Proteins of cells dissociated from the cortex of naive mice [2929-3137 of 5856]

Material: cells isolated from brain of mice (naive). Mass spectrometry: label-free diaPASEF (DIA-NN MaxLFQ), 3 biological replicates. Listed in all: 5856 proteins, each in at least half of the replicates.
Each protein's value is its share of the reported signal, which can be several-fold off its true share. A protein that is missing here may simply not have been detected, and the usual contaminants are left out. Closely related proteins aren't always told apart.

| gene | abundance (ppm) | found in |
| --- | --- | --- |
| Khdrbs1 | 39 | 3/3 |
| Ptges2 | 39 | 3/3 |
| Macrod1 | 39 | 3/3 |
| Gsg1l | 39 | 3/3 |
| Acap2 | 39 | 3/3 |
| Fdxr | 39 | 3/3 |
| C2cd4c | 39 | 3/3 |
| Adcy1 | 39 | 3/3 |
| Urm1 | 38 | 3/3 |
| Tpr | 38 | 3/3 |
| Bola1 | 38 | 3/3 |
| Ppp1r11 | 38 | 3/3 |
| Scrn3 | 38 | 3/3 |
| Rnf14 | 38 | 3/3 |
| Ranbp6 | 38 | 3/3 |
| Sdc3 | 38 | 3/3 |
| Btf3l4 | 38 | 3/3 |
| Abhd11 | 38 | 3/3 |
| Far1 | 38 | 3/3 |
| Tmem63b | 38 | 3/3 |
| Gfod1 | 38 | 3/3 |
| Enpp6 | 38 | 3/3 |
| Adam12 | 38 | 3/3 |
| Padi2 | 38 | 3/3 |
| Rsu1 | 38 | 3/3 |
| Myo16 | 38 | 3/3 |
| Copb1 | 38 | 3/3 |
| Actr10 | 38 | 3/3 |
| Clasp1 | 38 | 3/3 |
| Tmed10 | 38 | 3/3 |
| Fnta | 38 | 3/3 |
| Spcs1 | 38 | 3/3 |
| Vps33b | 38 | 3/3 |
| Smarce1 | 38 | 3/3 |
| Hcn2 | 38 | 3/3 |
| Ranbp9 | 38 | 3/3 |
| Gria4 | 38 | 3/3 |
| Rab8a | 38 | 3/3 |
| Rab19 | 38 | 3/3 |
| Cryzl1 | 38 | 3/3 |
| Vps13a | 38 | 3/3 |
| Cldnd1 | 38 | 3/3 |
| Adcyap1r1 | 38 | 3/3 |
| Vps4b | 38 | 3/3 |
| Susd2 | 38 | 3/3 |
| Esyt1 | 38 | 3/3 |
| Pak5 | 38 | 3/3 |
| Tmem33 | 38 | 3/3 |
| Rab31 | 38 | 3/3 |
| Scfd1 | 38 | 3/3 |
| Erc1 | 38 | 3/3 |
| Cep170 | 38 | 3/3 |
| Plcxd3 | 38 | 3/3 |
| Ssbp1 | 38 | 3/3 |
| Lrrtm3 | 38 | 3/3 |
| Faf1 | 38 | 3/3 |
| P2ry12 | 38 | 3/3 |
| Fam234b | 37 | 3/3 |
| Fkbp8 | 37 | 3/3 |
| Uba6 | 37 | 3/3 |
| Cad | 37 | 3/3 |
| Bcat2 | 37 | 3/3 |
| Ttl | 37 | 3/3 |
| Fyn | 37 | 3/3 |
| Dcaf7 | 37 | 3/3 |
| Tardbp | 37 | 3/3 |
| Dock2 | 37 | 3/3 |
| Ocrl | 37 | 3/3 |
| Wdfy3 | 37 | 3/3 |
| Cpne2 | 37 | 3/3 |
| Arl1 | 37 | 3/3 |
| Fn3k | 37 | 3/3 |
| Ehd4 | 37 | 3/3 |
| Cnbp | 37 | 3/3 |
| Slc7a10 | 37 | 3/3 |
| Rras | 37 | 3/3 |
| Fermt2 | 37 | 3/3 |
| Cnot1 | 37 | 3/3 |
| Pi4k2a | 37 | 3/3 |
| Mrps22 | 37 | 3/3 |
| Calcoco1 | 37 | 3/3 |
| Sbds | 37 | 3/3 |
| Stk39 | 37 | 3/3 |
| Gar1 | 37 | 3/3 |
| Dst | 37 | 3/3 |
| Rpl34 | 37 | 3/3 |
| Vti1a | 37 | 3/3 |
| Map6d1 | 37 | 3/3 |
| Hnrnpl | 37 | 3/3 |
| Vps16 | 37 | 3/3 |
| Porcn | 37 | 3/3 |
| Bax | 37 | 3/3 |
| Dctn4 | 37 | 3/3 |
| Lclat1 | 37 | 3/3 |
| Lmtk3 | 37 | 3/3 |
| Ptpn12 | 37 | 2/3 |
| Snrpa1 | 37 | 3/3 |
| Igf2 | 37 | 3/3 |
| Sparcl1 | 37 | 3/3 |
| Zdhhc8 | 37 | 3/3 |
| Ube3a | 37 | 3/3 |
| Mtnd5 | 37 | 3/3 |
| Selenom | 37 | 3/3 |
| Ap1s2 | 37 | 3/3 |
| Cyth4 | 37 | 3/3 |
| Spata2l | 37 | 3/3 |
| Ube2k | 37 | 3/3 |
| Tacc2 | 37 | 3/3 |
| Begain | 37 | 3/3 |
| Rnf214 | 37 | 3/3 |
| Gigyf1 | 37 | 3/3 |
| Dgka | 37 | 3/3 |
| Pcyt1a | 37 | 2/3 |
| Map1s | 37 | 3/3 |
| Utp11 | 37 | 3/3 |
| Apc | 36 | 3/3 |
| Grip1 | 36 | 3/3 |
| Asap2 | 36 | 3/3 |
| Ift56 | 36 | 3/3 |
| Syt17 | 36 | 3/3 |
| Wnk1 | 36 | 3/3 |
| Rell2 | 36 | 3/3 |
| Setd7 | 36 | 3/3 |
| Rab30 | 36 | 3/3 |
| Dmwd | 36 | 3/3 |
| Efr3a | 36 | 3/3 |
| Cul2 | 36 | 3/3 |
| Ptpn23 | 36 | 3/3 |
| Mrpl46 | 36 | 3/3 |
| Fgf1 | 36 | 3/3 |
| Clstn3 | 36 | 3/3 |
| Flrt2 | 36 | 3/3 |
| Gga1 | 36 | 3/3 |
| Tspan2 | 36 | 3/3 |
| Pgrmc2 | 36 | 3/3 |
| Tsc2 | 36 | 3/3 |
| RTRAF | 36 | 3/3 |
| Rprd1b | 36 | 3/3 |
| Hnrnpc | 36 | 3/3 |
| Atp13a1 | 36 | 3/3 |
| Pnn | 36 | 3/3 |
| Rasa3 | 36 | 3/3 |
| S100a1 | 36 | 3/3 |
| Plxnb2 | 36 | 3/3 |
| Dpcd | 36 | 3/3 |
| Q91V76 | 36 | 3/3 |
| Pbdc1 | 36 | 3/3 |
| Marcksl1 | 36 | 3/3 |
| C2cd5 | 36 | 3/3 |
| Nup50 | 36 | 3/3 |
| Ptpn4 | 36 | 3/3 |
| Trnt1 | 36 | 3/3 |
| Eps15 | 36 | 3/3 |
| Isca1 | 36 | 3/3 |
| Dhx36 | 36 | 3/3 |
| Pgbd5 | 36 | 3/3 |
| Hnrnpa1 | 36 | 3/3 |
| Rab17 | 36 | 3/3 |
| Tmx1 | 36 | 3/3 |
| Vbp1 | 36 | 3/3 |
| Emc2 | 36 | 3/3 |
| Smarca5 | 36 | 3/3 |
| Gapvd1 | 36 | 3/3 |
| Adcy2 | 36 | 3/3 |
| Shisa9 | 36 | 3/3 |
| Mtx3 | 36 | 3/3 |
| Tnc | 36 | 3/3 |
| Cbl | 36 | 3/3 |
| Phf8 | 36 | 2/3 |
| Usp47 | 36 | 3/3 |
| Cntn4 | 36 | 3/3 |
| Fbl | 36 | 3/3 |
| Cacna2d2 | 35 | 3/3 |
| Slc30a9 | 35 | 3/3 |
| Mrpl58 | 35 | 3/3 |
| Arcn1 | 35 | 3/3 |
| Kcnb1 | 35 | 3/3 |
| Lekr1 | 35 | 3/3 |
| Scn8a | 35 | 3/3 |
| Dnaja4 | 35 | 3/3 |
| Brsk1 | 35 | 3/3 |
| Psme2 | 35 | 3/3 |
| Renbp | 35 | 2/3 |
| Agfg1 | 35 | 3/3 |
| Dip2b | 35 | 3/3 |
| Plbd2 | 35 | 3/3 |
| Cluh | 35 | 3/3 |
| Nat8l | 35 | 3/3 |
| Sh3bgrl2 | 35 | 3/3 |
| Galk1 | 35 | 3/3 |
| Lars2 | 35 | 3/3 |
| Abcb7 | 35 | 3/3 |
| Tars1 | 35 | 3/3 |
| Bloc1s2 | 35 | 3/3 |
| Ncoa7 | 35 | 3/3 |
| Dgki | 35 | 3/3 |
| Inca1 | 35 | 3/3 |
| Iqgap2 | 35 | 3/3 |
| Bicd2 | 35 | 3/3 |
| Oxa1l | 35 | 3/3 |
| Raly | 35 | 3/3 |
| Tigar | 35 | 3/3 |
| Vps25 | 35 | 3/3 |
| Zdhhc5 | 35 | 3/3 |
| Upf1 | 35 | 3/3 |
| Msh6 | 35 | 3/3 |
| Mia2 | 35 | 3/3 |
| Synrg | 35 | 3/3 |
| Kcna4 | 35 | 3/3 |